**shbp1 – Sedoheptulose-1_7-bisphosphatase in Zea mays**

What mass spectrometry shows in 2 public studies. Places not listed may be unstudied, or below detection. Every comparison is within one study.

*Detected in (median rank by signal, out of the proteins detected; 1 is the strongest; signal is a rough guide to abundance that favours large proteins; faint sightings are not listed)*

* leaf; rank 350 of 1400 (2 studies, 57 to 640)

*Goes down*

* PEG osmotic stress vs control in tolerant line — leaves of popcorn maize seedlings of the osmotic-tolerant inbred line 1824-2 — 9.5-fold (n=3)
* PEG osmotic stress vs control in sensitive line — leaves of popcorn maize seedlings of the osmotic-sensitive inbred line 1877-3 — 48-fold (n=3)